Title: CTHT_0045510 (DNA-directed RNA polymerase subunit beta), Chaetomium thermophilum

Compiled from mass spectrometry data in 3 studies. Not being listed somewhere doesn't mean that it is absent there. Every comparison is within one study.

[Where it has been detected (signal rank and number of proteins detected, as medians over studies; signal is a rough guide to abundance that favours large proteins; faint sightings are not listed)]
- mycelium: no. 1200 of 3700 (1 study)
- cultured cells: no. 2200 of 5000 (1 study)

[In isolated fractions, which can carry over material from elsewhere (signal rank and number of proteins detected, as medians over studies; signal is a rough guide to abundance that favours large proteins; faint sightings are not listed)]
- cultured cells, high-molecular-weight SEC fractions: no. 330 of 3000 (1 study)